## Btf3l4 (Transcription factor BTF3 homolog 4) in Mus musculus (entries 1 to 186 of 373)

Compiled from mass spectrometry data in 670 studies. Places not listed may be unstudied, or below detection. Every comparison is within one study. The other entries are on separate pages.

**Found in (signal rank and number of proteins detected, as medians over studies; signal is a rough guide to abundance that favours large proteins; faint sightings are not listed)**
- inhibitory forebrain neurons — no. 260 of 3800 (1 study)
- late 2-cell embryo — no. 320 of 5200 (2 studies, 310 to 340)
- oocytes and preimplantation embryos — no. 230 of 2600 (1 study)
- late 1-cell embryo — no. 350 of 5200 (2 studies, 320 to 370)
- MII oocytes — no. 360 of 5200 (3 studies, 340 to 580)
- renal proximal tubule cells — no. 230 of 2000 (1 study)
- 1-cell embryo — no. 280 of 2500 (1 study)
- hippocampal CA pyramidal cell layer — no. 360 of 3800 (1 study)
- round spermatids — no. 470 of 6100 (2 studies, 410 to 520)
- forebrain excitatory neurons — no. 410 of 4700 (1 study)
- embryonic cerebral cortex — no. 480 of 6200 (2 studies, 310 to 650)
- mast cells — no. 500 of 6600 (1 study)
- pancreatic epithelial cells — no. 460 of 5400 (1 study)
- 4-cell embryo — no. 380 of 3600 (2 studies)
- dentate gyrus granule cell layer — no. 440 of 3700 (1 study)
- 8-cell embryo — no. 470 of 3900 (2 studies, 460 to 490)
- pancreatic cancer cells — no. 660 of 7100 (1 study)
- pluripotent stem cells — no. 670 of 7000 (1 study)
- prostate — no. 450 of 3100 (2 studies, 110 to 790)
- pancreas — no. 720 of 7000 (3 studies, 620 to 1000)
- hematopoietic progenitor cells — no. 750 of 6600 (1 study)
- kidney tubules — no. 730 of 6100 (2 studies, 670 to 780)
- oocytes — no. 430 of 2000 (7 studies, 200 to 710)
- pancreatic islets — no. 730 of 5700 (6 studies, 440 to 1200)
- spermatocytes — no. 810 of 7000 (1 study)
- morula — no. 570 of 3300 (3 studies, 440 to 820)
- cultured microglia — no. 860 of 7000 (1 study)
- C2C12 myotubes — no. 630 of 3700 (4 studies, 260 to 1900)
- muscle stem cells — no. 810 of 5900 (2 studies, 750 to 870)
- 3T3-L1 adipocytes — no. 580 of 3000 (1 study)
- cortico-hippocampal neurons — no. 670 of 3800 (1 study)
- spinal cord stem cell cultures — no. 770 of 4900 (1 study)
- olfactory bulb — no. 800 of 5200 (2 studies, 520 to 1100)
- 2-cell embryo — no. 530 of 2200 (1 study)
- preMegE bone marrow progenitors — no. 730 of 4200 (1 study)
- cardiac outflow tract — no. 900 of 6200 (1 study)
- blastocyst — no. 750 of 4300 (4 studies, 710 to 1400)
- visceral adipose tissue — no. 930 of 6300 (2 studies, 200 to 1700)
- Renca cells — no. 360 of 920 (1 study)
- CLU177 cells — no. 760 of 4100 (1 study)
- C2C12 myoblasts — no. 500 of 1700 (1 study)
- neural stem cells — no. 780 of 4000 (3 studies, 520 to 1400)
- intestine — no. 1100 of 7800 (2 studies, 440 to 1700)
- frontal cortex — no. 930 of 5400 (2 studies, 850 to 1000)
- intestinal crypts — no. 810 of 4100 (1 study)
- embryo head — no. 1100 of 7400 (1 study)
- cortical GFP-negative cells — no. 910 of 4700 (1 study)
- cortex — no. 870 of 4200 (3 studies, 820 to 2200)
- peritoneal macrophages — no. 1100 of 6800 (1 study)
- CGR8 cells — no. 1100 of 6000 (1 study)
- NIH-3T3 cells — no. 970 of 4900 (7 studies, 640 to 1400)
- thymus — no. 1200 of 7800 (3 studies, 1200 to 2000)
- lens fiber cells — no. 670 of 2300 (1 study)
- retinal progenitor cells — no. 960 of 4700 (1 study)
- BV-2 cells — no. 1100 of 6000 (5 studies, 590 to 2000)
- blood progenitor cells — no. 1300 of 8300 (1 study)
- femur — no. 1100 of 6200 (1 study)
- microglia — no. 1100 of 6000 (9 studies, middle half 760 to 1500)
- testis — no. 1100 of 5500 (8 studies, middle half 930 to 1200)
- retina — no. 970 of 4400 (11 studies, middle half 860 to 1200)
- Hepa 1-6 cells — no. 1100 of 6100 (2 studies, 760 to 1500)
- epididymal white adipose tissue — no. 1000 of 4800 (5 studies, 930 to 1600)
- cortical cultures — no. 760 of 2700 (2 studies, 370 to 1200)
- neural progenitor cells — no. 720 of 2400 (3 studies, 630 to 1000)
- gonadal white adipocytes — no. 1300 of 7600 (1 study)
- small cell lung cancer cells — no. 1100 of 5700 (1 study)
- Hoxb8 progenitor cells — no. 1000 of 4800 (1 study)
- Pfa1 cells — no. 960 of 4100 (1 study)
- soleus muscle — no. 1000 of 4800 (5 studies, 460 to 2300)
- tenocytes — no. 1200 of 6200 (1 study)
- brown adipose tissue — no. 1000 of 4500 (10 studies, middle half 690 to 1100)
- stomach — no. 1400 of 8000 (2 studies, 1200 to 1500)
- cochlea — no. 590 of 1500 (1 study)
- aorta — no. 990 of 4200 (2 studies, 940 to 1000)
- muscle-tendon junction — no. 900 of 3400 (1 study)
- colon (Mus musculus with Citrobacter rodentium) — no. 1100 of 4700 (1 study)
- cerebellum — no. 1100 of 5500 (9 studies, middle half 690 to 1300)
- MEF cells — no. 1100 of 5100 (1 study)
- thoracic aorta — no. 1400 of 7900 (1 study)
- right atrium — no. 1200 of 5500 (2 studies, 1000 to 1300)
- left atrium — no. 1100 of 5300 (2 studies, 990 to 1300)
- primary myoblasts — no. 1200 of 6000 (1 study)
- preCFU-E bone marrow progenitors — no. 1100 of 4400 (1 study)
- brainstem — no. 1100 of 5000 (2 studies, 780 to 1500)
- Ba/F3 cells — no. 1100 of 4900 (3 studies, 1100 to 1400)
- kidney glomerulus — no. 1500 of 8800 (1 study)
- natural killer cells — no. 1100 of 4600 (2 studies, 870 to 1300)
- liver-recruited macrophages — no. 1100 of 4600 (1 study)
- ovary — no. 1400 of 6900 (2 studies, 1100 to 1700)
- bEnd.3 cells — no. 1200 of 5300 (2 studies, 890 to 1500)
- C2C12 cells — no. 1400 of 7200 (1 study)
- mammary tumor cells — no. 870 of 2800 (2 studies, 570 to 1200)
- cancer-associated fibroblasts — no. 1200 of 5500 (1 study)
- right ventricle — no. 1200 of 4900 (3 studies, 860 to 1600)
- adipose tissue — no. 1300 of 6500 (1 study)
- reticulocytes — no. 740 of 2000 (1 study)
- marginal zone B cells — no. 1200 of 4900 (1 study)
- splenic marginal zone B cells — no. 1200 of 4900 (1 study)
- leukemia stem cells — no. 1300 of 6100 (2 studies, 950 to 1700)
- fetal liver HSPCs — no. 1100 of 3800 (1 study)
- AML cells — no. 1300 of 5600 (1 study)
- embryonic stem cells — no. 1200 of 4900 (24 studies, middle half 870 to 1500)
- pelvis — no. 1400 of 6100 (1 study)
- neural retina — no. 1400 of 6200 (2 studies, 690 to 2100)
- cortical neurons — no. 1300 of 5200 (8 studies, middle half 790 to 1500)
- bone marrow-derived dendritic cells — no. 1000 of 3200 (1 study)
- neuroblastoma tumor — no. 1600 of 8200 (2 studies, 1300 to 1900)
- embryonic fibroblasts — no. 1300 of 5300 (24 studies, middle half 950 to 2000)
- BMA3.1A7 cells — no. 1300 of 5500 (1 study)
- hypothalamus — no. 1400 of 6000 (7 studies, 610 to 2600)
- skeletal muscle — no. 1100 of 3700 (10 studies, middle half 850 to 1600)
- forepaw — no. 1100 of 3500 (1 study)
- pre-B cells — no. 1000 of 3000 (2 studies, 660 to 1400)
- type II pneumocytes — no. 750 of 1600 (1 study)
- forearm bone — no. 1500 of 6400 (1 study)
- cerebral cortex — no. 1300 of 4800 (12 studies, middle half 900 to 2300)
- LM3 cells — no. 1400 of 5800 (1 study)
- calvarial osteoblasts — no. 1300 of 4800 (1 study)
- tibialis anterior muscle — no. 940 of 2500 (2 studies, 920 to 950)
- subcutaneous adipose tissue — no. 1500 of 6200 (2 studies, 1300 to 1700)
- pericytes — no. 1300 of 5000 (1 study)
- distal colon — no. 1500 of 6000 (1 study)
- RAW264.7 cells — no. 1300 of 4900 (3 studies, 980 to 2000)
- skin fibroblasts — no. 1400 of 5400 (1 study)
- bone marrow-derived macrophages (Mus musculus with Mycobacterium avium) — no. 880 of 2100 (1 study)
- tail tendon — no. 920 of 2300 (1 study)
- lung — no. 1400 of 5700 (16 studies, middle half 1100 to 1800)
- liver — no. 1300 of 4800 (83 studies, middle half 900 to 1900)
- brain endothelial cells — no. 1300 of 4900 (4 studies, 1100 to 1700)
- cortical cultures (Mus musculus with Human alphaherpesvirus 1) — no. 1200 of 4100 (1 study)
- hippocampal graft (Homo sapiens with Mus musculus) — no. 1700 of 7600 (1 study)
- lung fibroblasts — no. 1600 of 7100 (1 study)
- primary hepatocytes — no. 1400 of 4900 (2 studies, 680 to 2100)
- dorsal root ganglion — no. 1700 of 7900 (3 studies, 1100 to 2200)
- GT1-7 cells — no. 1200 of 3700 (1 study)
- bone marrow pro/pre-B cells — no. 1300 of 4200 (1 study)
- activated B cells — no. 1800 of 7800 (2 studies, 1700 to 1800)
- pancreatic cancer organoids — no. 1400 of 5100 (1 study)
- peritoneal exudate cells — no. 1400 of 4700 (1 study)
- mIMCD-3 cells — no. 1400 of 5100 (2 studies, 1200 to 1700)
- subcutaneous white adipose tissue — no. 1700 of 6900 (2 studies, 1200 to 2200)
- kidney cortex — no. 850 of 1700 (2 studies, 740 to 950)
- proximal colon — no. 1600 of 5900 (1 study)
- brain — no. 1400 of 5000 (39 studies, middle half 1100 to 2100)
- bone marrow-derived macrophages — no. 1500 of 5600 (10 studies, middle half 1100 to 2000)
- cortical astrocytes — no. 1300 of 3900 (2 studies, 380 to 2200)
- submandibular gland — no. 1300 of 3900 (1 study)
- immortalized bone marrow-derived macrophages — no. 1400 of 4400 (5 studies, 860 to 2800)
- glomerulus — no. 1400 of 4200 (3 studies, 1200 to 1400)
- hepatoma cells — no. 2000 of 8600 (1 study)
- kidney — no. 1500 of 5100 (25 studies, middle half 1200 to 1800)
- spermatogonia — no. 1600 of 5900 (2 studies, 710 to 2600)
- ileum — no. 1700 of 6100 (1 study)
- spleen — no. 1900 of 7500 (9 studies, middle half 1700 to 2200)
- heart — no. 1300 of 3600 (28 studies, middle half 930 to 1500)
- motor cortex — no. 980 of 2100 (1 study)
- Hoxb8-derived macrophages — no. 1600 of 5100 (2 studies, 1500 to 1600)
- head — no. 1700 of 5800 (1 study)
- granulosa cells — no. 1200 of 3200 (1 study)
- cornea — no. 740 of 1100 (1 study)
- bone marrow inflammatory monocytes — no. 1800 of 6700 (1 study)
- left ventricle — no. 1600 of 4900 (4 studies, 830 to 2100)
- embryo — no. 1600 of 5400 (2 studies, 830 to 2400)
- B16-F10 cells — no. 1900 of 7400 (1 study)
- heart left ventricle — no. 1600 of 4600 (4 studies, 650 to 3300)
- paw skin — no. 1900 of 6900 (2 studies)
- KPK cells — no. 1400 of 3700 (1 study)
- kidney (Mus musculus with Mouse kidney parvovirus) — no. 1100 of 2100 (1 study)
- lung neutrophils — no. 1500 of 4200 (1 study)
- quadriceps muscle — no. 1300 of 3100 (3 studies, 770 to 2500)
- CD4+ T cells — no. 2000 of 7100 (7 studies, 970 to 4100)
- cortical neurons (Mus musculus with West Nile virus) — no. 1600 of 4800 (1 study)
- cardiomyocytes — no. 1800 of 5800 (2 studies, 1600 to 2000)
- TtT/GF cells — no. 1000 of 2000 (1 study)
- neocortex — no. 1700 of 5100 (1 study)
- gastrocnemius muscle — no. 1400 of 3800 (4 studies, 1200 to 2500)
- metaphase II oocytes — no. 960 of 1600 (1 study)
- splenic CD4+ T cells — no. 980 of 1700 (1 study)
- Neuro-2a cells — no. 2000 of 6900 (3 studies, 1800 to 2300)
- spinal cord neural stem cells — no. 1800 of 5400 (1 study)
- NCU10K cells — no. 1500 of 3600 (1 study)
- hepatocytes — no. 1500 of 3900 (5 studies, 310 to 3200)
- CD8+ T cells — no. 2000 of 6800 (10 studies, middle half 1800 to 2800)
- osteoclasts — no. 1500 of 3400 (1 study)
- blood myeloid cells — no. 1900 of 6000 (1 study)
- heart infarct border zone — no. 1400 of 2900 (1 study)